== NAE 22:4 ==

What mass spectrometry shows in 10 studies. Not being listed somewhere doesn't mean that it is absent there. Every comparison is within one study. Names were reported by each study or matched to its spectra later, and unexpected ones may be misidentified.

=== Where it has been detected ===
blood plasma (Homo sapiens); 2 studies
head (Drosophila melanogaster); 1 study
HEK293 cells (Homo sapiens); 1 study
bronchoalveolar lavage fluid (Macaca mulatta); 1 study
blood plasma (Macaca mulatta); 1 study
left lung (Macaca mulatta); 1 study
right lung (Macaca mulatta); 1 study
trachea (Macaca mulatta); 1 study
adrenal gland (Mus musculus); 1 study
adipose tissue (Mus musculus); 1 study
lung (Mus musculus); 1 study
blood serum (Mus musculus); 1 study
blood plasma (Ovis aries); 1 study
adipose tissue (Ovis aries); 1 study
carotid artery (Ovis aries); 1 study
pulmonary artery (Ovis aries); 1 study
hypothalamus (Rattus norvegicus); 1 study

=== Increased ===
NAFLD vs healthy control — blood plasma of adult humans — 2.1× (n=18)
Fads2 knockout vs wild type — brown adipose tissue of 8-10 week old male C57BL/6J mice — 2.2× (n=3)